CDC42 (Cell division control protein 42 homolog) in Canis lupus

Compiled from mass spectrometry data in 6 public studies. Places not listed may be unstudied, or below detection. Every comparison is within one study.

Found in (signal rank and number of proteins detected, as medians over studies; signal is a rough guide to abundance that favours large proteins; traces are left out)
• MDCK cells | rank 250 of 740 (1 study)

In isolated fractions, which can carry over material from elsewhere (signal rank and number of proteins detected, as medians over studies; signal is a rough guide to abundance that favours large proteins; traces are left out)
• MDCK cells, extracellular vesicles | rank 160 of 780 (1 study)
• cerebrospinal fluid, extracellular vesicles | rank 290 of 1300 (1 study)
• dog uterine stromal cells, extracellular vesicles | rank 500 of 2200 (1 study)

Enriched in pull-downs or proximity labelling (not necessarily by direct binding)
• claudin 1 pull-down vs GFP alone — anti-GFP pull-downs from MDCK-C7 cells expressing tagged human claudins or GFP — 2.1-fold (n=4)
• claudin 10b pull-down vs GFP alone — anti-GFP pull-downs from MDCK-C7 cells expressing tagged human claudins or GFP — 2.7-fold (n=4)
• claudin 12 pull-down vs GFP alone — anti-GFP pull-downs from MDCK-C7 cells expressing tagged human claudins or GFP — 2.4-fold (n=4)
• claudin 15 pull-down vs GFP alone — anti-GFP pull-downs from MDCK-C7 cells expressing tagged human claudins or GFP — 3.2-fold (n=4); this study has 2 more such comparisons
• Pals1-APEX2-EGFP with H2O2 (0 min) vs no-peroxide control — streptavidin pull-downs of APEX2 proximity-labelled proteins from MDCK-II cells — 14-fold (n=3)
• Pals1-APEX2-EGFP (0 min) vs NES-APEX2 control — streptavidin pull-downs of APEX2 proximity-labelled proteins from MDCK-II cells — 3-fold (n=4)